**Mus musculus Pold3 DNA polymerase delta subunit 3**

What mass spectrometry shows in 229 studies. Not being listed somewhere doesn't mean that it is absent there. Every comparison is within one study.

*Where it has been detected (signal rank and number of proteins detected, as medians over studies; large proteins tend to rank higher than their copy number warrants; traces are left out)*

* lymph node T cells  no. 1100 of 7000 (1 study)
* B16-F10 cells  no. 1200 of 7400 (1 study)
* blood progenitor cells  no. 1500 of 8300 (1 study)
* neural stem cells  no. 1400 of 6200 (2 studies, 970 to 1800)
* preCFU-E bone marrow progenitors  no. 1200 of 4400 (1 study)
* N9 microglia  no. 1500 of 6300 (1 study)
* CGR8 cells  no. 1500 of 6000 (1 study)
* preMegE bone marrow progenitors  no. 1300 of 4200 (1 study)
* spermatogonia  no. 1600 of 5900 (2 studies, 980 to 2300)
* B cells  no. 1700 of 6800 (2 studies, 1100 to 2400)
* spermatocytes  no. 1800 of 7000 (1 study)
* head  no. 1700 of 5800 (1 study)
* activated splenocytes  no. 1600 of 5000 (1 study)
* T cells  no. 1800 of 6100 (3 studies, 1600 to 2600)
* lineage-negative bone marrow cells  no. 1500 of 4000 (1 study)
* hematopoietic stem cells  no. 1600 of 5100 (2 studies, 1100 to 2200)
* Th2 cells  no. 2000 of 7200 (2 studies, 980 to 3000)
* NSC-34 cells  no. 1900 of 6300 (1 study)
* blood myeloid cells  no. 1900 of 6000 (1 study)
* bone marrow pro/pre-B cells  no. 1600 of 4200 (1 study)
* pluripotent stem cells  no. 2100 of 7000 (1 study)
* leukemia stem cells  no. 1900 of 6100 (2 studies, 1600 to 2300)
* Th17 cells  no. 2000 of 6000 (1 study)
* neocortex  no. 1800 of 5100 (1 study)
* CD4+ T cells  no. 2200 of 7100 (7 studies, 1600 to 3500)
* CD8+ T cells  no. 2100 of 6600 (13 studies, middle half 1700 to 2300)
* posterior presomitic mesoderm  no. 2300 of 7400 (1 study)
* mIMCD3 cells  no. 2000 of 5400 (1 study)
* E0771 cells  no. 2100 of 6000 (1 study)
* BMA3.1A7 cells  no. 2100 of 5500 (1 study)
* ML-1 cells  no. 2400 of 7000 (1 study)
* embryo  no. 2100 of 5400 (2 studies)
* anterior presomitic mesoderm  no. 2500 of 7500 (1 study)
* natural killer cells  no. 2000 of 4600 (1 study)
* somites  no. 2500 of 7500 (1 study)
* thymus  no. 2600 of 7800 (3 studies, 2200 to 2700)
* small intestine  no. 2100 of 5200 (1 study)
* cytotoxic T cells  no. 2400 of 6600 (5 studies, 1800 to 2600)
* activated B cells  no. 2600 of 7800 (2 studies, 2500 to 2700)
* Paneth cells  no. 2000 of 4600 (1 study)
* MutuDC cells  no. 2400 of 6400 (1 study)
* muscle stem cells  no. 2500 of 6900 (1 study)
* activated T cells  no. 1500 of 2300 (1 study)
* lung adenocarcinoma cells  no. 2300 of 5500 (1 study)
* pre-B cells  no. 1700 of 3100 (1 study)
* MH22a cells  no. 2500 of 6300 (1 study)
* immortalized bone marrow-derived macrophages  no. 2300 of 5400 (2 studies, 2100 to 2500)
* hematopoietic progenitor cells  no. 2500 of 6600 (1 study)
* ovary  no. 2800 of 7900 (1 study)
* lung tumor  no. 2100 of 4400 (1 study)
* IMG microglial cells  no. 2800 of 7700 (2 studies, 2300 to 3300)
* bone marrow inflammatory monocytes  no. 2600 of 6700 (1 study)
* embryonic stem cells  no. 2300 of 5000 (23 studies, middle half 1800 to 2700)
* bone marrow monocytes  no. 2100 of 4100 (1 study)
* spinal cord macrophages  no. 3100 of 8400 (1 study)
* J774A.1 cells  no. 2600 of 5900 (1 study)
* full-grown oocytes  no. 2000 of 3400 (1 study)
* Paneth cells (Mus musculus with Salmonella enterica)  no. 2300 of 4600 (1 study)
* γδT17 cells  no. 2700 of 6100 (1 study)
* spleen B cells  no. 2700 of 5900 (2 studies, 2600 to 2800)
* Hoxb8-FL cells  no. 1800 of 2600 (1 study)
* mast cells  no. 2800 of 6600 (1 study)
* spleen  no. 3100 of 7800 (8 studies, middle half 3000 to 3500)
* Hepa 1-6 cells  no. 2800 of 6100 (2 studies, 1900 to 3700)
* retinal progenitor cells  no. 2500 of 4700 (1 study)
* colon epithelial cells  no. 3000 of 6800 (3 studies, 2800 to 3900)
* embryo head  no. 3200 of 7400 (1 study)
* marginal zone B cells  no. 2600 of 4900 (1 study)
* T-cell blasts  no. 2400 of 4100 (1 study)
* splenic marginal zone B cells  no. 2600 of 4900 (1 study)
* embryonic cerebral cortex  no. 2900 of 6200 (2 studies, 2500 to 3400)
* spinal cord neural stem cells  no. 2800 of 5400 (1 study)
* blastocyst  no. 2500 of 4400 (3 studies, 2300 to 2900)
* LLC cells  no. 2800 of 5500 (1 study)
* gastruloids  no. 2700 of 5000 (1 study)
* MEF cells  no. 2700 of 5100 (1 study)
* cardiac outflow tract  no. 3000 of 6200 (1 study)
* testis  no. 3300 of 7200 (5 studies, 1700 to 5400)
* round spermatids  no. 3000 of 6100 (2 studies, 3000 to 3100)
* Ba/F3 cells  no. 2800 of 5300 (2 studies, 2400 to 3200)
* peritoneal exudate cells  no. 2700 of 4700 (1 study)
* hepatoma cells  no. 3700 of 8600 (1 study)
* pancreatic cancer organoids  no. 2800 of 5100 (1 study)
* bone marrow-derived macrophages  no. 3200 of 6300 (6 studies, 2600 to 4600)
* embryonic fibroblasts  no. 3300 of 6900 (11 studies, middle half 3200 to 4400)
* retina  no. 3300 of 6700 (4 studies, 790 to 4200)
* oocytes  no. 2400 of 3700 (3 studies, 2200 to 2800)
* small intestine epithelium  no. 2800 of 4900 (1 study)
* C2C12 cells  no. 3200 of 6100 (2 studies, 3000 to 3300)
* Hoxb8 progenitor cells  no. 2800 of 4800 (1 study)
* immortalized macrophages  no. 2900 of 4900 (1 study)
* Neuro-2a cells  no. 3500 of 7200 (2 studies, 3400 to 3600)
* pancreatic epithelial cells  no. 3000 of 5400 (1 study)
* RAW264.7 cells  no. 3000 of 5300 (3 studies, 2300 to 3300)
* fetal liver HSPCs  no. 2600 of 3800 (1 study)
* peritoneal mast cells  no. 2900 of 4700 (1 study)
* B16 cells  no. 3200 of 5600 (1 study)
* AML cells  no. 3300 of 5600 (1 study)
* activated CD4+ T cells  no. 3100 of 4800 (1 study)
* MII oocytes  no. 3200 of 5200 (2 studies, 3100 to 3400)
* BV-2 cells  no. 3700 of 7100 (2 studies, 3200 to 4300)
* neuroblastoma tumor  no. 4100 of 8200 (2 studies, 3700 to 4500)
* kidney medullary cells  no. 2900 of 4200 (1 study)
* colon epithelium (Mus musculus with Citrobacter rodentium)  no. 3600 of 6300 (1 study)
* microglia  no. 3900 of 7400 (3 studies, 3400 to 6400)
* hippocampal neurons  no. 4000 of 8000 (1 study)
* fibroblasts  no. 4000 of 7900 (1 study)
* heart  no. 3200 of 4900 (1 study)
* forebrain excitatory neurons  no. 3200 of 4700 (1 study)
* cortical astrocytes  no. 3700 of 6500 (1 study)
* liver  no. 4000 of 7200 (5 studies, 1700 to 5600)
* colon  no. 4600 of 9400 (2 studies)
* large intestine  no. 4000 of 7300 (1 study)
* NIH-3T3 cells  no. 3500 of 5700 (3 studies, 1600 to 3900)
* spinal cord stem cell cultures  no. 3300 of 4900 (1 study)
* iKras PDAC cells  no. 3500 of 5100 (1 study)
* neural retina  no. 4000 of 6200 (2 studies, 3000 to 4900)
* glomerulus  no. 4300 of 7400 (2 studies, 3700 to 4900)
* peritoneal macrophages  no. 4200 of 6800 (1 study)
* intestine  no. 4600 of 7800 (2 studies, 4200 to 4900)
* pancreatic islets  no. 4800 of 8500 (2 studies, 4400 to 5300)
* MIN6 cells  no. 4900 of 8300 (1 study)
* splenic red pulp macrophages  no. 4400 of 6400 (1 study)
* intestinal epithelial cells  no. 4700 of 7300 (1 study)
* glomeruli  no. 5400 of 9700 (1 study)
* striatum  no. 5200 of 8800 (1 study)
* pancreas  no. 5000 of 7900 (1 study)
* stomach  no. 5000 of 7700 (1 study)
* lung  no. 4800 of 7000 (3 studies, 4100 to 5900)
* brain  no. 6200 of 9400 (1 study)

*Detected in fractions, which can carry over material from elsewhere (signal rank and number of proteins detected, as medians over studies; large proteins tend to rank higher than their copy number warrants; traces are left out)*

* embryonic stem cells, chromatin  no. 1200 of 7900 (1 study)
* mesothelial cells, membranes  no. 1000 of 3700 (1 study)
* cerebral cortex, cytosol  no. 1500 of 8200 (1 study)
* bone marrow, cytoplasm  no. 1700 of 7300 (1 study)
* hippocampus, cytosol  no. 1900 of 7800 (1 study)

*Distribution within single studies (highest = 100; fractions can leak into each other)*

* blastocyst 100, MII oocytes 61, late 1-cell embryo 52, morula 47, down to 4-cell embryo 29
* microglia 100, BV-2 cells 87, cultured microglia 10
* small intestine 100, spleen 64, large intestine 46, lung 39, down to brain 10
* fractions of neural stem cells: cytosol 100, whole 85, nucleus 47

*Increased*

* B cells purified from lymph nodes of adult C57BL/6 mice; anti-CD40 + IL-4 (40 h) vs naive: 1.6x (n=3)
* B cells purified from lymph nodes of adult C57BL/6 mice; anti-IgM (40 h) vs naive: 2.1x (n=3)
* B cells purified from lymph nodes of adult C57BL/6 mice; anti-IgM + anti-CD40 (40 h) vs naive: 2x (n=3)
* B cells purified from lymph nodes of adult C57BL/6 mice; anti-IgM + anti-CD40 + IL-4 (40 h) vs naive: 2.1x (n=3)
* B cells purified from lymph nodes of adult C57BL/6 mice; anti-IgM + IL-4 (40 h) vs naive: 2.2x (n=3)
* C2C12 mouse myotubes; T-cadherin siRNA vs control siRNA: 1.6x (n=4)
* CD8 T cells from spleen of mice; Ant2 knockout vs wild type: quantified only in Ant2 knockout (n=5)
* CD8+ T cells from wild-type mice; CD3/CD28 stimulation for 48 h vs not stimulated, Foxk1 knockout: 2.1x (n=4)
* EpCAM+ colonic epithelial cells sorted from distal colon of C57BL/6 mice; wild-type C. rodentium-attached cells (6 dpi) vs uninfected: 1.3x (n=3)
* mouse embryonic fibroblasts and early iPSC colonies during reprogramming with Yamanaka factors; day 3 vs day 0 of reprogramming, wild-type: 2.2x (n=3)
* mouse embryonic stem cells (E14TG2a) differentiated towards epiblast-like cells; 48 h of epiblast-like cell induction vs untreated: 1.6x (n=4)
* mouse embryonic stem cells (E14TG2a) differentiated towards epiblast-like cells; 72 h of epiblast-like cell induction vs untreated: 1.6x (n=4)
* chromatin purified by SPACE from 46C mouse embryonic stem cells; 2i + LIF medium vs serum + LIF medium: 1.5x (n=2)
* mouse embryonic stem cell-derived gastruloids; 120 h vs 0 h: 1.5x (n=3)
* intestinal epithelial cells isolated from the colon of mice; wild-type Citrobacter rodentium infection vs uninfected: 1.6x (n=2)
* liver of male C57BL/6 mice; CCl4 vs olive oil control: 1.9x (n=3)
* pancreas of mice; cerulein-induced acute pancreatitis vs sham: 1.7x (n=6)
* right ventricle of mice; Pkp2 conditional knockout vs control: 2.1x (n=5)

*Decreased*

* splenic CD23+ B cells from mice, purified and stimulated in vitro; TLR9 ligand added vs none, in wild-type B cells stimulated with anti-IgM and anti-CD40: 1.4x (n=4)
* splenic CD23+ B cells from mice, purified and stimulated in vitro; TLR9 ligand added vs none, in Rock1 knockout B cells stimulated with anti-IgM and anti-CD40: 1.3x (n=4)
* cytoplasmic fraction of bone marrow cells from INR leukemic mice co-cultured with bone marrow endothelial cells; Compound 27 Elovl1 inhibitor (5 days) vs vehicle: 1.7x (n=3)
* sorted CD45-intermediate B220-intermediate IgM-negative pro- and pre-B cell precursors from bone marrow of mice; leukemia with heterozygous mutant IL7R vs control pro/pre-B cells: 1.8x (n=3)
* cultured Kras-driven mouse cancer cells (PMXS vector control line); 24 h starvation vs untreated: 1.5x (n=3)
* primary CD4+ T cells from mice transduced with an empty vector; CD3/CD28 activation for 48 h vs non-stimulated, empty vector: 1.6x (n=4)
* mouse embryonic fibroblasts and early iPSC colonies during reprogramming with Yamanaka factors; CYLD-deficient vs wild-type, day 3 of reprogramming: 1.5x (n=3)
* mouse EPP2 pancreatic cancer cells with doxycycline-induced Cas9; Ctu1 knockout vs control, both DMSO: 1.5x (n=5)
* mouse EPP2 pancreatic cancer cells with doxycycline-induced Cas9; Elp3 knockout vs control, both DMSO: 1.9x (n=5)
* mouse EPP2 pancreatic cancer cells with doxycycline-induced Cas9; Ctu1 knockout vs control, both with 50 nM rapamycin: 2.1x (n=5)
* mouse EPP2 pancreatic cancer cells with doxycycline-induced Cas9; Elp3 knockout vs control, both with 50 nM rapamycin: 2.5x (n=5); this study has 2 more such comparisons
* mouse Hepa1-6 hepatoma cells; 6-AN/Cys@ZIF-8 (24 h) vs untreated: 1.9x (n=4)
* neutrophils differentiated from mouse Hoxb8 cells for 4 days vs mouse Hoxb8 cell-derived progenitors, before differentiation; day 4 neutrophils vs day 0 progenitors, control cells: 2.1x (n=3)
* immortalized bone-marrow-derived macrophages from mice; Pam3CSK4 (100 ng/mL, 6 h) vs untreated: 2.9x (n=3)
* immortalized bone-marrow-derived macrophages from mice; extracellular Kdo2-lipid A (1 ng/mL, 24 h) vs untreated: 2.1x (n=3)
* immortalized bone-marrow-derived macrophages from mice; transfected Kdo2-lipid A (1 ng/mL, 24 h) vs untreated: 2.3x (n=3)
* immortalized bone-marrow-derived macrophages from mice; Pam3CSK4 priming then transfected Kdo2-lipid A vs untreated: 3x (n=3)
* immortalized bone-marrow-derived macrophages from mice; Pam3CSK4 priming then transfected lipid IVa vs untreated: 2.4x (n=3)
* mini-gut organoids grown from mouse Lgr5+ intestinal stem cells in Matrigel; differentiated enterocyte-like state (Wnt inhibition with IWP-2) vs crypt-like state (Wnt stimulation with CHIR99021): 3.3x (n=3)
* mini-gut organoids grown in Matrigel from mouse Lgr5+ intestinal stem cells; differentiated (Wnt inhibition, IWP-2) vs crypt-like (Wnt stimulation, CHIR99021): 3.3x (n=3)
* kidney of C57BL/6J mice; 4 weeks vs 1 week of age: 1.6x (n=10)
* mouse oocytes and preimplantation embryos; late 2-cell embryo vs late 1-cell embryo: 1.6x (n=3)
* liver of male C57BL/6 mice; NPLC0393 vs no NPLC0393, both with CCl4: 1.7x (n=3)
* cultured primary mouse mast cells; IgE and IL-4 vs untreated: 1.8x (n=4)
* cultured primary mouse mast cells; IgE, IL-4 and IL-33 vs untreated: 1.6x (n=4)
* mouse MBEC4 brain microvascular endothelial cells; low arginine vs normal arginine medium, both with DMSO: 1.5x (n=3)
* mouse embryonic fibroblast (MEF) cells; osmotic stress (sucrose 450 mosm/L, 24 h) vs control medium, both mock transfected: 3.2x (n=5)
* mouse embryonic fibroblast (MEF) cells; osmotic stress (sucrose 450 mosm/L, 24 h) vs control medium, both Bpgm knockdown: 3.6x (n=5)
* oocyte-like cells (mini-oocytes) induced in culture from mouse embryonic stem cells vs fully grown oocytes collected from ovaries of mice; 4F mini-oocytes (day 21) vs in vivo fully grown oocytes: 1.7x (n=3)
* oocyte-like cells (mini-oocytes) induced in culture from mouse embryonic stem cells vs fully grown oocytes collected from ovaries of mice; 8F mini-oocytes (day 21) vs in vivo fully grown oocytes: 2.7x (n=3)
* neocortex lysate of CD-1 mice; E15.5 vs E14: 2.1x (n=3)
* mouse NIH-3T3 fibroblasts; valinomycin vs vehicle: quantified only in DMSO control (n=3)
* phagosomes isolated from RAW264.7 mouse macrophages; IFN-γ activation vs resting: 2.1x (n=3)
* spleen of C57BL/6J mice; 4 weeks vs 1 week of age: 1.6x (n=10)

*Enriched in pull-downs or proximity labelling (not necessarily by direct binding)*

* BioID streptavidin pull-downs from cultured mouse cortical neurons; MECP2 BioID pull-down vs luciferase BioID control: 2.3x (n=3)
* streptavidin pull-downs of EdU-labelled DNA-bound proteins from murine polyomavirus-infected C57 mouse embryonic fibroblasts; EdU pulse vs DMSO control, harvested immediately: quantified only in Pulse EdU (n=5)
* streptavidin pull-downs of biotinylated proteins from S-phase synchronized mouse NIH3T3 cells; MCM2-TurboID pull-down vs control: quantified only in MCM2 (n=2)

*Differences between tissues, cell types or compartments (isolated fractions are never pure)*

* mouse neural stem cells; nucleus vs whole cell input: 1.8x lower (n=4)
* mouse neural stem cells; nucleus vs cytosol: 2.2x lower (n=4)
* Mus musculus T-cell blasts; TIS vs parental cell lysate: quantified only in CD8 T cells (n=3)
* Mus musculus; thymus vs spleen: 2.3x higher (n=3)

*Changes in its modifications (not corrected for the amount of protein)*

* S148 phosphorylation (Q9EQ28): hippocampus of adult male C57BL/6N mice; pilocarpine-induced status epilepticus vs mock treatment, both 4 h after, diazepam given to both: 1.5x higher (n=4)
* S306 phosphorylation (Q9EQ28): mouse mammary tumour cells with a conditional p38a (Mapk14) allele, SILAC-labelled cultures, phosphopeptide-enriched; p38a deletion (4-hydroxytamoxifen) vs ethanol vehicle: 1.6x lower (n=7)
* S454 phosphorylation (Q9EQ28): mouse embryonic stem cells grown in SILAC medium; etoposide (0.5 µM, 4 h) vs untreated: 3.3x higher (n=2)